## 3-(2-Hydroxyphenyl)propionic acid

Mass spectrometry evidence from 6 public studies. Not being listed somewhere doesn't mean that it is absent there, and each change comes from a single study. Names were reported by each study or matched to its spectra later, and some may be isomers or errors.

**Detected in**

urine (Homo sapiens): 2 studies
feces (Homo sapiens): 1 study
blood plasma (Homo sapiens): 1 study
blood serum (Mus musculus): 1 study
rumen fluid (Ovis aries): 1 study